MANBA (Beta-mannosidase), Macaca mulatta

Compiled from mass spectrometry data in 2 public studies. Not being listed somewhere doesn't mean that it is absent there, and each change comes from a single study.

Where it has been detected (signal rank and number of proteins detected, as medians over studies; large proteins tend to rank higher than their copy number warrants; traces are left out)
thyroid gland | #1500 of 5000 (1 study)
ovary | #1700 of 4400 (1 study)
adrenal gland | #2500 of 7100 (1 study)
spleen | #2800 of 6400 (1 study)
thymus | #2900 of 6800 (1 study)
cecum | #3400 of 6500 (1 study)
lung | #4000 of 6200 (1 study)
pituitary gland | #4700 of 7200 (1 study)

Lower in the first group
gestation day 110 vs day 85 [albumin-depleted amniotic fluid from pregnant rhesus macaques]: 1.7-fold (n=7)
gestation day 135 vs day 85 [albumin-depleted amniotic fluid from pregnant rhesus macaques]: 1.7-fold (n=7)